# vps-26 Vacuolar protein sorting-associated protein 26 in Caenorhabditis elegans [O01258]

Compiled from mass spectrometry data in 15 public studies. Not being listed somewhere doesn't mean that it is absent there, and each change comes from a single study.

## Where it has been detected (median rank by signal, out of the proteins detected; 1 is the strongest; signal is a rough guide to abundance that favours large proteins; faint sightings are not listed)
* embryo | rank 1100 of 1900 (1 study)
* whole animal | rank 2200 of 5000 (3 studies, 1900 to 2700)
* young adult | rank 2400 of 5400 (1 study)
* whole organism | rank 2600 of 5100 (3 studies, 2100 to 2800)
* whole body | rank 2600 of 5200 (6 studies, 2300 to 3200)
* L4 larva | rank 3500 of 6000 (1 study)

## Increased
* 1-day-old adult Caenorhabditis elegans wild-type worms; cisplatin (300 ug/ml, 6 h) vs untreated: 1.5x (n=4)

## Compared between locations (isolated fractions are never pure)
* Caenorhabditis elegans; gonad vs intestine, tissue pooled from five worms: 5.6x higher (n=4)